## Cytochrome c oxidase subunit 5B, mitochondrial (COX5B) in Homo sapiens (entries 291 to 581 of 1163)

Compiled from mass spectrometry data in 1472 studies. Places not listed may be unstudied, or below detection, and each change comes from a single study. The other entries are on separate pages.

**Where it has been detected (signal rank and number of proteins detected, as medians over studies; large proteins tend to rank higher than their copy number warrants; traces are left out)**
myotubes — no. 450 of 2500 (1 study)
anus — no. 450 of 2600 (1 study)
colorectal tumor — no. 570 of 4000 (5 studies, 77 to 700)
intrahepatic cholangiocarcinoma cell lines — no. 460 of 2700 (1 study)
conventional CD4+ T cells — no. 490 of 3000 (1 study)
RCC4 cells — no. 720 of 6300 (1 study)
adipocytes — no. 550 of 3700 (2 studies, 250 to 860)
T-ALL cells — no. 630 of 4800 (2 studies, 280 to 980)
IMR-90 cells — no. 780 of 7500 (1 study)
honeycomb cyst airway — no. 540 of 3500 (1 study)
T24 cells — no. 730 of 6400 (2 studies, 270 to 1200)
colorectal cancer organoids — no. 720 of 6200 (3 studies, 430 to 2200)
SCC-25 cells — no. 520 of 3300 (1 study)
SET-2 cells — no. 710 of 5900 (1 study)
HFFF2 cells — no. 760 of 6700 (1 study)
SK-N-SH cells (Homo sapiens with Severe acute respiratory syndrome coronavirus 2) — no. 640 of 4600 (1 study)
triple-negative breast cancer cells — no. 450 of 2300 (1 study)
WM-266-4 cells — no. 460 of 2500 (1 study)
monocyte-derived macrophages — no. 660 of 5000 (8 studies, middle half 540 to 810)
pancreatic tumor epithelium — no. 530 of 3200 (1 study)
CD4+ CAR-T cells — no. 670 of 5100 (1 study)
peripheral blood leukemia cells — no. 710 of 5600 (3 studies, 690 to 880)
iPSC-derived cardiac cells — no. 780 of 6800 (1 study)
HGEK-16 gingival keratinocytes (Homo sapiens with Aggregatibacter aphrophilus with Aggregatibacter actinomycetemcomitans) — no. 550 of 3300 (1 study)
HGEK-16 gingival keratinocytes (Homo sapiens with Aggregatibacter actinomycetemcomitans) — no. 550 of 3300 (1 study)
SF188 cells — no. 500 of 2800 (1 study)
HGEK-16 gingival keratinocytes (Homo sapiens with Aggregatibacter aphrophilus) — no. 550 of 3300 (1 study)
THP-1 cells — no. 640 of 4400 (17 studies, middle half 420 to 1600)
SK-BR-3 cells — no. 720 of 5600 (3 studies, 130 to 1600)
PLB-985 cells — no. 740 of 5900 (1 study)
pancreatic tumor — no. 690 of 5100 (4 studies, 580 to 1200)
dermal microvascular endothelial cells — no. 790 of 6700 (2 studies, 490 to 1100)
KM12 cells — no. 800 of 6700 (1 study)
KG-1 cells — no. 760 of 6000 (1 study)
SK-N-BE(2) cells (Homo sapiens with Human alphaherpesvirus 3) — no. 730 of 5600 (1 study)
SK-MEL-239 cells — no. 670 of 4700 (1 study)
A549 cells (Homo sapiens with Human adenovirus C serotype 5) — no. 740 of 5600 (1 study)
liver — no. 680 of 4700 (20 studies, middle half 380 to 920)
KGN cells — no. 630 of 4100 (3 studies, 470 to 670)
dorsolateral prefrontal cortex — no. 530 of 2800 (1 study)
Calu-3 cells — no. 860 of 7400 (2 studies, 780 to 950)
KG-1a cells — no. 780 of 6000 (1 study)
HSB-2 cells — no. 580 of 3300 (1 study)
blood platelets — no. 440 of 1900 (3 studies, 430 to 660)
293T cells (Homo sapiens with Severe acute respiratory syndrome coronavirus 2) — no. 880 of 7600 (1 study)
ML-2 cells — no. 770 of 5800 (1 study)
HK-2 cells (Homo sapiens with Severe acute respiratory syndrome coronavirus 2) — no. 660 of 4300 (1 study)
Expi293F cells — no. 590 of 3400 (1 study)
T cells — no. 550 of 3000 (5 studies, 230 to 1100)
prostate — no. 510 of 2500 (4 studies, 210 to 890)
ileal surface epithelium — no. 330 of 1100 (1 study)
liver spheroids — no. 620 of 3700 (2 studies, 360 to 880)
CD34+ bone marrow cells — no. 650 of 4100 (1 study)
SK-N-SH cells — no. 580 of 3300 (1 study)
SK-N-SH cells (Homo sapiens with Japanese encephalitis virus) — no. 580 of 3200 (1 study)
BT40 cells — no. 700 of 4600 (1 study)
Burkitt lymphoma tumor — no. 710 of 4900 (1 study)
HUVEC-CS cells — no. 790 of 5900 (1 study)
induced pluripotent stem cells — no. 840 of 6700 (19 studies, middle half 560 to 1400)
naive T cells — no. 760 of 5400 (1 study)
dentate gyrus — no. 730 of 4900 (1 study)
A549 cells — no. 820 of 6200 (30 studies, middle half 400 to 1600)
AsPC-1 cells — no. 710 of 4600 (2 studies, 410 to 1000)
olfactory bulb — no. 580 of 3000 (2 studies, 440 to 710)
BEAS-2B cells — no. 520 of 2500 (3 studies, 520 to 630)
PNT1A cells — no. 760 of 5300 (1 study)
N/TERT-1 keratinocytes — no. 870 of 6900 (1 study)
NB1 cells — no. 960 of 8300 (2 studies, 260 to 1700)
skin — no. 620 of 3400 (10 studies, middle half 480 to 750)
Jurkat cells — no. 810 of 5900 (18 studies, middle half 640 to 1300)
diffuse intrinsic pontine glioma cells — no. 540 of 2600 (1 study)
glomeruli — no. 660 of 3800 (2 studies, 360 to 960)
intracellular in epithelial cells (Pseudomonas aeruginosa with Homo sapiens) — no. 690 of 4200 (1 study)
iPSC-derived neurons — no. 880 of 6800 (6 studies, 210 to 2200)
ME-1 cells — no. 810 of 5800 (1 study)
thyroid — no. 470 of 1900 (3 studies, 170 to 960)
urinary bladder — no. 730 of 4600 (1 study)
THP-1 cells (Homo sapiens with Semliki Forest virus) — no. 760 of 4900 (1 study)
Caco-2 cells — no. 780 of 5200 (5 studies, 320 to 2800)
coronary artery — no. 320 of 880 (1 study)
PL-21 cells — no. 820 of 5700 (1 study)
blood — no. 640 of 3400 (1 study)
lung — no. 680 of 3900 (8 studies, middle half 360 to 840)
chronic lymphocytic leukemia cells — no. 680 of 3800 (3 studies, 310 to 1100)
SNU-C5 cells (Homo sapiens with Escherichia coli) — no. 1000 of 9100 (1 study)
breast tumor — no. 660 of 3700 (8 studies, middle half 390 to 970)
pancreas — no. 650 of 3600 (6 studies, 460 to 1400)
HSC-6 cells — no. 620 of 3200 (1 study)
intestinal organoids — no. 380 of 1200 (2 studies, 230 to 530)
circulating osteoprogenitor cells — no. 590 of 2900 (1 study)
tonsil — no. 660 of 3600 (2 studies, 520 to 810)
MCF7 cells — no. 740 of 4400 (32 studies, middle half 490 to 1300)
bone marrow mesenchymal stromal cells — no. 770 of 4800 (2 studies, 630 to 920)
A549-ACE2 cells — no. 840 of 5700 (3 studies, 800 to 4100)
pericytes (Homo sapiens with Human immunodeficiency virus 1 with Severe acute respiratory syndrome coronavirus 2) — no. 900 of 6500 (1 study)
HEK293T cells — no. 820 of 5400 (44 studies, middle half 560 to 1700)
Huh7 cells (Homo sapiens with MERS coronavirus) — no. 930 of 6900 (1 study)
OE33 cells — no. 760 of 4600 (2 studies, 420 to 1100)
sputum — no. 530 of 2200 (2 studies, 400 to 670)
platelets — no. 640 of 3100 (7 studies, 270 to 1600)
ovarian carcinoma — no. 760 of 4400 (1 study)
SNU-C5 cells — no. 1000 of 8000 (1 study)
iPSC-derived microglia — no. 800 of 4800 (4 studies, 400 to 1700)
iPSC-derived macrophages — no. 770 of 4500 (4 studies, 400 to 1700)
SiHa cells (Homo sapiens with Human papillomavirus type 16) — no. 720 of 3900 (1 study)
brainstem — no. 740 of 4000 (1 study)
HCT116 cells — no. 830 of 5100 (34 studies, middle half 640 to 1300)
small airway — no. 600 of 2600 (1 study)
TT cells — no. 1100 of 8100 (1 study)
NB4 cells — no. 820 of 4900 (2 studies, 780 to 870)
Panc-1 cells — no. 860 of 5300 (7 studies, 390 to 1100)
thymus — no. 660 of 3100 (1 study)
peripheral blood AML blasts — no. 880 of 5500 (1 study)
SW480 cells — no. 950 of 6400 (8 studies, middle half 640 to 1700)
pancreatic ductal adenocarcinoma cells — no. 450 of 1400 (1 study)
medulla-derived Silk-Ovarioids — no. 290 of 580 (1 study)
SKOV3-IP1 cells — no. 960 of 6300 (1 study)
cortex-derived Silk-Ovarioids — no. 290 of 580 (1 study)
blastocyst — no. 920 of 5800 (1 study)
pancreatic β-like cell spheroids — no. 600 of 2400 (1 study)
A549-ACE2 cells (Homo sapiens with Severe acute respiratory syndrome coronavirus 2) — no. 930 of 5700 (3 studies, 800 to 4200)
medulla oblongata — no. 660 of 2900 (1 study)
cerebral organoids — no. 930 of 5700 (8 studies, middle half 700 to 1100)
293T cells — no. 900 of 5400 (2 studies, 800 to 1000)
meninges — no. 610 of 2400 (1 study)
mesenchymal stem cells — no. 860 of 4800 (4 studies, 400 to 1300)
SK-N-SH cells (Homo sapiens with West Nile virus) — no. 700 of 3200 (1 study)
LS180 cells — no. 1300 of 11000 (1 study)
frontal lobe — no. 680 of 3000 (1 study)
monocytes (Homo sapiens with Zika virus) — no. 670 of 2800 (1 study)
A549-ACE2 cells (Homo sapiens with Severe acute respiratory syndrome-related coronavirus) — no. 950 of 5700 (1 study)
A375R cells — no. 950 of 5600 (1 study)
U2OS cells — no. 940 of 5400 (17 studies, middle half 800 to 1400)
bone marrow reticulocytes — no. 530 of 1700 (1 study)
lentoid bodies — no. 1200 of 8700 (1 study)
LNCaP cells — no. 900 of 5000 (8 studies, middle half 460 to 1200)
liver sinusoidal endothelial cells — no. 1100 of 6800 (1 study)
naive B cells — no. 730 of 3300 (2 studies, 720 to 750)
chorionic villus — no. 330 of 680 (1 study)
seminal vesicle — no. 550 of 1800 (1 study)
P12-ICHIKAWA cells — no. 740 of 3300 (1 study)
high-grade glioma — no. 750 of 3500 (2 studies, 350 to 1200)
HPAF-II cells — no. 670 of 2700 (3 studies, 430 to 1400)
KARPAS-45 cells — no. 740 of 3400 (1 study)
iPSC-derived podocytes — no. 750 of 3400 (1 study)
lymphoma cell lines — no. 1200 of 9100 (1 study)
PEER cells — no. 750 of 3400 (1 study)
Capan-2 cells — no. 640 of 2400 (3 studies, 570 to 1600)
HaCaT cells — no. 620 of 2300 (10 studies, middle half 350 to 760)
IMR-32 cells — no. 730 of 3200 (1 study)
BT-549 cells — no. 1100 of 7000 (3 studies, 350 to 1500)
Huh1 cells — no. 1000 of 5900 (2 studies, 330 to 1700)
lung fibroblasts on scaffold — no. 260 of 390 (1 study)
JeKo-1 cells — no. 970 of 5500 (1 study)
ChiPS4 cells — no. 810 of 3900 (1 study)
BJ-5ta cells — no. 1000 of 6400 (1 study)
induced regulatory T cells — no. 780 of 3500 (1 study)
melanoma — no. 1100 of 7300 (3 studies, 540 to 2600)
A549 cells (Homo sapiens with Severe acute respiratory syndrome coronavirus 2) — no. 840 of 4100 (4 studies, 730 to 1800)
LX-2 cells — no. 1100 of 7300 (2 studies, 580 to 1700)
astrocytes (Homo sapiens with Severe acute respiratory syndrome coronavirus 2) — no. 1000 of 5600 (1 study)
thrombus — no. 640 of 2300 (1 study)
air-liquid interface bronchial epithelial cultures (Homo sapiens with Rhinovirus C) — no. 580 of 1900 (1 study)
enteroids — no. 1100 of 6300 (1 study)
VCaP cells — no. 1100 of 6300 (2 studies, 490 to 1600)
SU-DIPGXIII cells — no. 680 of 2600 (1 study)
SW48 cells — no. 780 of 3400 (1 study)
PL45 cells — no. 670 of 2500 (1 study)
CCRF-CEM cells — no. 810 of 3600 (1 study)
skin fibroblasts — no. 900 of 4500 (6 studies, 300 to 1900)
epithelium overlying fibroblastic foci — no. 680 of 2500 (1 study)
A1847 cells — no. 890 of 4400 (1 study)
ocular surface — no. 540 of 1600 (1 study)
Caki-2 cells — no. 770 of 3300 (1 study)
femoral artery — no. 820 of 3600 (1 study)
MD55A3 cells — no. 1200 of 7700 (1 study)
pelvis — no. 1000 of 5400 (1 study)
Ramos cells — no. 910 of 4500 (5 studies, 720 to 2100)
skin-derived mast cells — no. 870 of 4100 (1 study)
HSMM-C3 cells — no. 870 of 4100 (1 study)
bone marrow mesenchymal stem cells — no. 860 of 4000 (3 studies, 740 to 1700)
dermal fibroblasts — no. 1000 of 5300 (10 studies, middle half 760 to 1500)
MelJuSo cells — no. 970 of 5000 (2 studies, 520 to 1400)
Caco-2 cells (Homo sapiens with Severe acute respiratory syndrome coronavirus 2) — no. 970 of 5100 (4 studies, 620 to 2100)
aortic endothelial cells — no. 1100 of 6100 (2 studies, 410 to 1700)
alveolar type 2 epithelial cells — no. 700 of 2600 (1 study)
HFF-1 cells — no. 940 of 4700 (4 studies, 130 to 1400)
BxPC-3 cells — no. 660 of 2400 (1 study)
BLM cells — no. 1200 of 7700 (1 study)
SKM-1 cells — no. 1100 of 6000 (1 study)
peripheral blood mononuclear cells — no. 1100 of 5900 (5 studies, 200 to 1400)
Huh-7 Lunet cells — no. 720 of 2700 (1 study)
LGG275 astrocytoma cells — no. 1000 of 5300 (1 study)
MM.1S cells — no. 1000 of 5600 (8 studies, middle half 810 to 1300)
glioblastoma — no. 810 of 3400 (8 studies, middle half 520 to 1100)
MOLT-4 cells — no. 1000 of 5600 (2 studies, 580 to 1500)
gingiva — no. 530 of 1400 (1 study)
ACHN cells — no. 810 of 3400 (1 study)
MDA-MB-436 cells — no. 560 of 1600 (1 study)
paraganglioma — no. 830 of 3500 (1 study)
blood neutrophils — no. 830 of 3500 (10 studies, middle half 380 to 2300)
SK-OV-3 cells — no. 830 of 3400 (6 studies, 260 to 2500)
H9 embryonic stem cells — no. 960 of 4600 (1 study)
fibroblasts — no. 1100 of 5700 (6 studies, 850 to 2700)
colon organoids — no. 820 of 3300 (3 studies, 180 to 970)
DAOY cells — no. 1100 of 5900 (2 studies, 1000 to 1200)
lung alveoli — no. 590 of 1700 (1 study)
KM12C cells — no. 1200 of 6800 (1 study)
SK-MEL-28 cells — no. 1200 of 7000 (2 studies, 570 to 1800)
SUIT-2 cells — no. 690 of 2300 (2 studies, 670 to 700)
PC-3 cells — no. 1200 of 6600 (8 studies, middle half 1000 to 1400)
endometrial stromal cells — no. 510 of 1300 (1 study)
NCI-H2030 cells — no. 1100 of 5600 (2 studies, 560 to 1600)
HAP1 cells — no. 1200 of 6700 (10 studies, middle half 930 to 2000)
ALL-SIL cells — no. 830 of 3300 (1 study)
vertebra bone marrow — no. 1100 of 5400 (1 study)
HFE145 cells — no. 710 of 2400 (1 study)
fibroblasts (Homo sapiens with human cytomegalovirus) — no. 1200 of 6600 (1 study)
PSN1 cells — no. 1400 of 8900 (1 study)
DU145 cells — no. 1200 of 6200 (2 studies, 430 to 1900)
carotid atherosclerotic plaque — no. 810 of 3000 (2 studies, 640 to 970)
H292 cells — no. 600 of 1700 (1 study)
subplate — no. 420 of 830 (1 study)
olfactory mucosa — no. 850 of 3300 (1 study)
coronary artery smooth muscle cells — no. 880 of 3600 (2 studies, 760 to 1000)
Tig120 fibroblasts — no. 870 of 3500 (1 study)
iPSC-derived myoblasts — no. 1100 of 5700 (1 study)
Hs 766T cells — no. 720 of 2400 (2 studies, 590 to 860)
H4 cells — no. 1100 of 5100 (1 study)
activated CD4+ T cells — no. 870 of 3400 (1 study)
OCI-AML3 cells — no. 980 of 4300 (3 studies, 580 to 980)
meningioma — no. 690 of 2100 (1 study)
Hs 578T cells — no. 1100 of 5800 (1 study)
Mono-Mac-6 cells — no. 1200 of 6000 (1 study)
pericytes — no. 1200 of 6500 (1 study)
synovial membrane — no. 1300 of 7000 (1 study)
adipose-derived stem cells — no. 840 of 3100 (1 study)
SGBS preadipocytes — no. 770 of 2600 (1 study)
pleura — no. 1100 of 5500 (1 study)
patient-derived glioblastoma cells — no. 970 of 4100 (1 study)
epidermis — no. 490 of 1000 (3 studies, 190 to 680)
MIA PaCa-2 cells — no. 1100 of 5200 (10 studies, middle half 770 to 1500)
myospheres — no. 750 of 2500 (1 study)
intermediate monocytes — no. 980 of 4100 (1 study)
dermis — no. 650 of 1800 (2 studies, 300 to 990)
subcutaneous adipose tissue — no. 850 of 3100 (4 studies, 230 to 1200)
lung tumor — no. 1100 of 4700 (5 studies, 380 to 2000)
exocrine pancreas parenchyma — no. 760 of 2500 (1 study)
Ewing sarcoma xenograft tumors (Homo sapiens with Mus musculus) — no. 1200 of 5600 (1 study)
breast — no. 790 of 2600 (5 studies, 230 to 1500)
microglia — no. 1300 of 7200 (1 study)
RPTEC/TERT1 cells — no. 890 of 3300 (2 studies, 880 to 900)
Calu-3 cells (Homo sapiens with Severe acute respiratory syndrome coronavirus 2) — no. 1300 of 7400 (4 studies, 730 to 2200)
U-937 cells — no. 1100 of 4900 (7 studies, 260 to 2300)
SUM159PT cells — no. 1200 of 5600 (5 studies, 400 to 2700)
HT-1080 cells — no. 1300 of 6600 (4 studies, 650 to 1700)
appendix — no. 710 of 2000 (1 study)
B cells — no. 850 of 2900 (3 studies, 420 to 880)
cultured cancer cells — no. 1400 of 8300 (1 study)
epithelial cells — no. 850 of 2900 (1 study)
HCT-15 cells — no. 1200 of 5900 (2 studies, 40 to 2400)
iPSC-derived neuronal cells — no. 1400 of 7600 (1 study)
Kasumi-1 cells — no. 1100 of 4500 (3 studies, 470 to 2300)
MM6 cells — no. 1200 of 5900 (1 study)
SW620 cells — no. 1100 of 5000 (6 studies, 450 to 1700)
oral squamous cell carcinoma tissue — no. 660 of 1700 (1 study)
oral squamous cell carcinoma — no. 1100 of 4600 (1 study)
MOLT-16 cells — no. 930 of 3400 (1 study)
Ewing sarcoma cells — no. 1400 of 7300 (1 study)
LOUCY cells — no. 970 of 3600 (1 study)
MCF7-TR cells — no. 580 of 1300 (1 study)
pancreatic cancer cells — no. 1300 of 6300 (3 studies, 610 to 2300)
HMy2.C1R cells — no. 1400 of 7700 (1 study)
iPS cells — no. 1000 of 3800 (4 studies, 510 to 1200)
placenta — no. 730 of 2000 (2 studies, 440 to 1000)
LUHMES cells — no. 1100 of 4700 (2 studies, 380 to 1800)
CFPAC-1 cells — no. 760 of 2200 (2 studies, 670 to 850)
fibroblastic foci — no. 730 of 2000 (2 studies, 630 to 830)
hepatic stellate cells — no. 1300 of 6400 (1 study)
MDA-MB-231 cells — no. 1100 of 4100 (34 studies, middle half 660 to 1500)
colon cancer cells — no. 1300 of 6100 (1 study)
LNCaP AI cells — no. 1400 of 6700 (1 study)
DLD-1 cells — no. 1000 of 3800 (7 studies, 500 to 1300)
RKO cells — no. 1200 of 5600 (8 studies, middle half 820 to 2900)
MDA-MB-415 cells — no. 1100 of 4000 (1 study)
LM3 cells — no. 1200 of 5300 (1 study)
trophectoderm stem cells — no. 920 of 3000 (1 study)
HepAD38 cells — no. 1100 of 4400 (1 study)
CHLA-266 cells — no. 880 of 2700 (1 study)
N/TERT keratinocytes — no. 1200 of 4700 (1 study)
acute myeloid leukemia cells — no. 1100 of 4300 (1 study)